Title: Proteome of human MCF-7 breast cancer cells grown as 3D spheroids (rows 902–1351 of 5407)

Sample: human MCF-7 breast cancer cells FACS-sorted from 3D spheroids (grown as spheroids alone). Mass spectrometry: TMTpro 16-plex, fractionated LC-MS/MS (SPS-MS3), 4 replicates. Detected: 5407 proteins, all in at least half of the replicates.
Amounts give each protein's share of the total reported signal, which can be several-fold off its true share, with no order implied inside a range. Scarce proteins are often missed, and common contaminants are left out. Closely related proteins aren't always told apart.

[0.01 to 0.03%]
- AAMP
- ABAT
- ABCF2
- ACAD9
- ACADSB
- ACBD3
- ACBD6
- ACTL6A
- ADAR
- ADI1
- AFDN
- AGL
- AHCYL2
- AK3
- AKAP8L
- AKR1A1
- AKR7A2
- AKT2
- ALDH7A1
- ANP32A
- ANXA9
- AP1B1
- AP1M1
- AP3D1
- AP4M1
- API5
- ARF4
- ARHGAP35
- ARHGEF1
- ARHGEF12
- ARHGEF16
- ARHGEF7
- ARPC5
- ARPIN
- ASCC3
- ASH2L
- ATOX1
- ATP6V1B2
- ATRX
- BAIAP2
- BCAS2
- BCAT2
- BLVRA
- BOLA2
- BPNT1
- BTF3L4
- BZW1
- CALCOCO1
- CAMSAP3
- CAPRIN1
- CAPZA1
- CARMIL1
- CASK
- CAST
- CBR1
- CBX3
- CCAR1
- CCDC22
- CD2BP2
- CDC73
- CDK5RAP3
- CEP250
- CERT1
- CHD3
- CHERP
- CHMP1A
- CHMP4A
- CLNS1A
- CLPX
- CMBL
- COBLL1
- COPE
- COPS6
- CORO1C
- CRABP1
- CREBBP
- CRIP2
- CRKL
- CRYBG1
- CTPS1
- CTTNBP2NL
- CUL4B
- CUL5
- CUX1
- CWF19L1
- DBI
- DBR1
- DCUN1D1
- DDX18
- DDX21
- DDX6
- DHFR
- DHX36
- DHX38
- DIDO1
- DIS3L2
- DNAAF5
- DNAJB1
- DNAJB11
- DNAJC3
- DRG1
- DTYMK
- EHBP1L1
- EHD4
- EIF2A
- EIF2B2
- EIF3E
- EIF3J
- EIF4E
- ELAPOR1
- ELOB
- EML4
- ENSA
- EPB41L2
- EPM2AIP1
- ERAP1
- ESRP2
- ETF1
- ETFA
- EXOC4
- EXOC8
- FAF1
- FAM114A1
- FAM83B
- FBP2
- FDPS
- FERMT2
- FIS1
- FKBP2
- FLAD1
- FNBP1L
- FUCA2
- GAK
- GALNT7
- GEMIN5
- GET4
- GFM2
- GFUS
- GIPC1
- GLA
- GLRX3
- GMDS
- GNA13
- GNPNAT1
- GOLGA1
- GOLGA2
- GOLGA5
- GPT2
- GRK2
- GSTZ1
- GTF3C3
- GUSB
- HBS1L
- HDDC2
- HEBP2
- HECTD1
- HID1
- HIP1R
- HMGN1
- HOOK1
- HSD17B10
- HSPA2
- HTT
- IDUA
- IK
- IPO4
- ITGB4
- IWS1
- JUP
- KDM3B
- KIAA1217
- KIF13A
- KIF13B
- KIF1B
- KPNA2
- L1RE1
- LRPAP1
- LRRC40
- LRRC47
- LRRFIP1
- LRRFIP2
- LSS
- LUZP1
- LXN
- MACROH2A1
- MAD1L1
- MADD
- MAN2B1
- MANBA
- MAPK14
- MAT2A
- MAT2B
- MCTS1
- MESD
- METTL1
- MORC2
- MOV10
- MRPL38
- MRPS22
- MRPS35
- MRPS7
- MTA2
- NAA10
- NAA35
- NAGLU
- NAPRT
- NCBP2
- NCBP3
- NCK1
- NCOR1
- NCOR2
- NDRG1
- NDUFS2
- NDUFV3
- NEDD4
- NEDD4L
- NEDD8-MDP1
- NELFE
- NIF3L1
- NKRF
- NMI
- NMRAL1
- NOC2L
- NPC1
- NRDC
- NSFL1C
- NUDCD3
- NUDT5
- NUFIP2
- NUP133
- NUP153
- NUP205
- NUP214
- NUP43
- NUP85
- NXF1
- OGFR
- OGT
- OPLAH
- OS9
- PABPN1
- PACS1
- PACSIN2
- PACSIN3
- PAK1
- PAK4
- PARD3
- PARN
- PBRM1
- PCBP2
- PCYT1A
- PDCD11
- PDCD5
- PDLIM1
- PDS5A
- PDS5B
- PFAS
- PFN2
- PGAM5
- PGM3
- PHAX
- PIH1D1
- PITPNB
- PLAA
- PLD3
- PLIN3
- PMPCA
- PMVK
- POFUT1
- PPFIBP1
- PPID
- PPIE
- PPM1A
- PPM1B
- PPP1R13B
- PPP4R3A
- PPP5C
- PRDX3
- PRIM2
- PRKAA1
- PRKAR2A
- PRKCD
- PRP4K
- PRPF18
- PRPS2
- PSMA5
- PSMB4
- PSMB5
- PSMB7
- PSMC1
- PSMC4
- PSMD7
- PSPH
- PTGES2
- PTGR2
- PTK2
- PTPN11
- PWP2
- QNG1
- RAB1A
- RAB1B
- RAB4B
- RAB5A
- RAB7A
- RAD21
- RANBP1
- RANGAP1
- RAP1GDS1
- RAPH1
- RB1
- RBM15
- RBM22
- RBM27
- RBM39
- RBM47
- RBM5
- RBM6
- RBMX
- RCOR1
- RELCH
- REPS1
- RFC4
- RIDA
- RIF1
- RNF113A
- RNF123
- RNGTT
- RNMT
- RPAP3
- RPL18
- RPL22
- RPL23
- RPL23A
- RPL7A
- RPLP0
- RPP30
- RPRD1B
- RPS11
- RPS12
- RPS14
- RPS18
- RPS28
- RPS4X
- RPS6
- RPS6KA1
- RPS6KA3
- RRM2
- SAP30BP
- SAR1B
- SBDS
- SCRIB
- SCRN1
- SCYL1
- SDF4
- SEC13
- SEC23A
- SEC23B
- SEPHS1
- SERBP1
- SERPINB1
- SETD3
- SETDB1
- SF3A3
- SH3GLB2
- SLC12A2
- SMAP1
- SMARCB1
- SMARCD2
- SMG8
- SNF8
- SNRPA1
- SNRPB2
- SNRPF
- SNX12
- SNX4
- SPECC1L
- SPR
- SRP14
- SRRM1
- SRSF4
- SRSF5
- SSBP1
- STAM2
- STAU2
- STOM
- STRBP
- STRN
- STXBP2
- STXBP3
- SUGP2
- SWAP70
- SYNRG
- TACO1
- TAF15
- TAF6
- TATDN1
- TAX1BP1
- TBC1D15
- THOC1
- THUMPD1
- TKFC
- TMED10
- TMED8
- TMED9
- TMSB4X
- TOP2A
- TOR1A
- TPD52
- TRADD
- TRAF2
- TRIM26
- TRIM33
- TSG101
- TSNAX
- TTC9C
- TUBG1
- TWF1
- TXN
- UBE2K
- UBL4A
- UBLCP1
- UCHL5
- UFL1
- UGP2
- USP19
- USP39
- VAC14
- VAPB
- VAV2
- VPS26A
- VTA1
- WAPL
- WASL
- WBP2
- WDR12
- WDR33
- WDR4
- WNK1
- XIAP
- XPNPEP1
- XPO5
- XPOT
- YBX1
- YEATS4
- YTHDF3
- ZC3H4
- ZNF598
- ZNF622
- ZNF638
- ZNG1E